## Arabidopsis thaliana ASK4, SKP1-like protein 4

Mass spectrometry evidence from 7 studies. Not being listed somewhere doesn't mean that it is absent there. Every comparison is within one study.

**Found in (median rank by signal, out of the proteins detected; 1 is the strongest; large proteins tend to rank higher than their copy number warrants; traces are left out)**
- mature pollen | no. 750 of 3700 (1 study)
- cultured cells | no. 2000 of 3500 (1 study)
- cell suspension culture | no. 3000 of 4800 (1 study)
- seedling | no. 3600 of 5800 (1 study)
- whole plant | no. 5700 of 10000 (1 study)

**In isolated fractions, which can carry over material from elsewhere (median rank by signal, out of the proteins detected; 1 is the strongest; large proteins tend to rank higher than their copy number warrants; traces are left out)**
- cell suspension culture, soluble fraction | no. 1400 of 6000 (1 study)

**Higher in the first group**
- Arabidopsis thaliana Col-0 plants | nitrogen starvation vs control with nitrogen | 1.5× (n=4)
- Arabidopsis thaliana plants | nitrogen starvation vs control with nitrogen, in atg8 nine-gene mutant | 1.5× (n=4)

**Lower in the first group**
- Arabidopsis thaliana Col-0 plants | carbon starvation vs control with carbon | 1.7× (n=4)
- Arabidopsis thaliana plants | carbon starvation vs control with carbon, in atg5 knockout | 2.7× (n=4)
- Arabidopsis thaliana plants | carbon starvation vs control with carbon, in atg7 knockout | 2.4× (n=4)
- Arabidopsis thaliana plants | carbon starvation vs control with carbon, in atg8 nine-gene mutant | 1.9× (n=4)